## POLIA DNA polymerase I A, chloroplastic/mitochondrial in Arabidopsis thaliana

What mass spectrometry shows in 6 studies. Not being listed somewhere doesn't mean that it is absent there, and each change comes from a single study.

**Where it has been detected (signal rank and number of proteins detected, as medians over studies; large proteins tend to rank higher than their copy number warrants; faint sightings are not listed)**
• seedling [#3200 of 5800 (3 studies, 1400 to 3600)]

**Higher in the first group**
• phosphate vs phosphate-starved [Arabidopsis thaliana suspension cell cultures]: 1.6× (n=4)
• nitrogen starvation vs control with nitrogen [Arabidopsis thaliana Col-0 plants]: 1.8× (n=4)

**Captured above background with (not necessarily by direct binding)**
• AtGRP7 RNA-bait pull-down vs empty beads [pull-downs with beads from nucleoplasmic protein extract of Arabidopsis thaliana]: 4.3× (n=4)